Rlf, Rearranged L-myc fusion sequence, Mus musculus [A2A7F4]

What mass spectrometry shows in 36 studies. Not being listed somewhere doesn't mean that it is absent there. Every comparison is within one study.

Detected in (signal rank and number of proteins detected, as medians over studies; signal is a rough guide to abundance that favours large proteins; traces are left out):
  thymus: #820 of 8000 (1 study)
  MH22a cells: #2300 of 6300 (1 study)
  Th17 cells: #3400 of 6000 (1 study)
  Hoxb8 progenitor cells: #3200 of 4800 (1 study)
  hepatoma cells: #4300 of 8600 (1 study)
  CD4+ T cells: #3900 of 7100 (1 study)
  ML-1 cells: #3900 of 7100 (1 study)
  embryonic stem cells: #3800 of 6800 (5 studies, 3100 to 5000)
  embryonic fibroblasts: #4400 of 8400 (2 studies, 4000 to 4800)
  head: #3800 of 5800 (1 study)
  posterior presomitic mesoderm: #4300 of 7400 (1 study)
  embryo: #3800 of 5700 (1 study)
  lymph node T cells: #4200 of 7000 (1 study)
  anterior presomitic mesoderm: #4700 of 7800 (1 study)
  somites: #4700 of 7800 (1 study)
  B cells: #4700 of 7500 (1 study)
  blood progenitor cells: #5000 of 8300 (1 study)
  pluripotent stem cells: #4800 of 7000 (1 study)
  Th2 cells: #5000 of 7200 (1 study)

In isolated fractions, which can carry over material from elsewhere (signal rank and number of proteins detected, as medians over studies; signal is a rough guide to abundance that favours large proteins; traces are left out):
  embryonic stem cells, nucleus: #630 of 3100 (1 study)
  embryonic stem cells, chromatin: #1600 of 6100 (2 studies, 1200 to 2100)

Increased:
  B cells purified from lymph nodes of adult C57BL/6 mice | anti-CD40 + IL-4 (40 h) vs naive | 3.5x (n=3)
  B cells purified from lymph nodes of adult C57BL/6 mice | anti-IgM (40 h) vs naive | 1.8x (n=3)
  B cells purified from lymph nodes of adult C57BL/6 mice | anti-IgM + anti-CD40 (40 h) vs naive | 2.4x (n=3)
  B cells purified from lymph nodes of adult C57BL/6 mice | anti-IgM + anti-CD40 + IL-4 (40 h) vs naive | 3.5x (n=3)
  B cells purified from lymph nodes of adult C57BL/6 mice | anti-IgM + IL-4 (40 h) vs naive | 4.3x (n=3)
  CD8+ T cells from wild-type mice | CD3/CD28 stimulation for 48 h vs not stimulated, Foxk1 knockout | 1.5x (n=4)
  mouse embryonic fibroblasts and early iPSC colonies during reprogramming with Yamanaka factors | CYLD-deficient vs wild-type, day 4 of reprogramming | 2.1x (n=3)
  mouse embryonic stem cell-derived gastruloids | 120 h vs 0 h | 2.1x (n=3)
  intestinal epithelial cells isolated from the colon of mice | wild-type Citrobacter rodentium infection vs uninfected | 1.5x (n=2)
  allograft tumors of mouse melanoma cells grown in C57BL/6 mice | Ndufs4 knockout vs non-targeting control | 1.4x (n=4)

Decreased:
  primary CD4+ T cells from mice transduced with an empty vector | CD3/CD28 activation for 48 h vs non-stimulated, empty vector | 1.6x (n=4)
  in vitro activated cytotoxic T lymphocytes from mouse, maintained in IL-2 | Usp30 knockout vs wild type, both restimulated with anti-CD3 for 4.5 h plus cycloheximide | 1.6x (n=4)
  mouse EPP2 pancreatic cancer cells with doxycycline-induced Cas9 | Ctu1 knockout vs control, both with 50 nM rapamycin | 1.6x (n=5)
  mouse EPP2 pancreatic cancer cells with doxycycline-induced Cas9 | Elp3 knockout vs control, both with 50 nM rapamycin | 1.5x (n=5)
  mouse EPP2 pancreatic cancer cells with doxycycline-induced Cas9 | 50 nM rapamycin (40 h) vs DMSO in Ctu1 knockout cells | 1.5x (n=5)

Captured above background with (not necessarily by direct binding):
  anti-HA pull-downs from mouse B3 pre-B cells | HA-IKZF1 wild-type pull-down vs control cells pull-down | quantified only in IKZF1 wild type (n=3)
  streptavidin pull-downs of nuclear lysates from mouse embryonic stem cells expressing BASU-tagged constructs | CBX1 reader-BASU pull-down vs nuclear BASU alone | 2.1x (n=4)
  streptavidin pull-downs of nuclear lysates from mouse embryonic stem cells expressing BASU-tagged constructs | CBX7 reader-BASU pull-down vs nuclear BASU alone | 2.2x (n=4)
  streptavidin pull-downs from mouse embryonic stem cells stably expressing BirA* fusion proteins | BirA*-LSD1 pull-down vs BirA*-NLS, before retinoic acid | 10x (n=4)
  streptavidin pull-downs from mouse embryonic stem cells stably expressing BirA* fusion proteins | BirA*-LSD1 pull-down vs BirA*-NLS, retinoic acid for 24 h | 14x (n=4)
  streptavidin pull-downs from mouse embryonic stem cells stably expressing BirA* fusion proteins | BirA*-LSD1 pull-down vs BirA*-NLS, retinoic acid for 66 h | 4.3x (n=4)
  streptavidin pull-downs after antibody-targeted ProtA-Turbo biotinylation in mouse embryonic stem cells | H3K9me3-targeted ProtA-Turbo vs IgG-targeted control, in Suv39h wild-type cells | 5.9x (n=2)
  streptavidin pull-downs after antibody-targeted ProtA-Turbo biotinylation in mouse embryonic stem cells | H3K9me3-targeted ProtA-Turbo vs IgG-targeted control, in Suv39h1/2 double knockout cells | 4.1x (n=3)